# Chaperonin protein (Os05g0147400) in Oryza sativa

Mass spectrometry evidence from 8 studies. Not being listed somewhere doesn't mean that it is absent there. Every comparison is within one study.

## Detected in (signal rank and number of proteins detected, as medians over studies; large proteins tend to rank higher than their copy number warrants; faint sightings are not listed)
* seed | #410 of 6000 (1 study)
* seedling | #400 of 4200 (1 study)
* shoot | #410 of 4300 (1 study)
* shoot (Oryza sativa with Rhizoctonia solani) | #450 of 4300 (1 study)
* cultured cells | #330 of 1900 (1 study)
* leaf | #710 of 7700 (4 studies, 270 to 4700)

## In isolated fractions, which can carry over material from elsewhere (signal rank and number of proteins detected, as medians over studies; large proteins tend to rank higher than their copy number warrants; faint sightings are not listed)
* leaf sheath, plasma membrane | #390 of 1900 (1 study)
* shoot, extracellular vesicles | #720 of 3900 (1 study)
* shoot, extracellular vesicles (Oryza sativa with Rhizoctonia solani) | #750 of 3300 (1 study)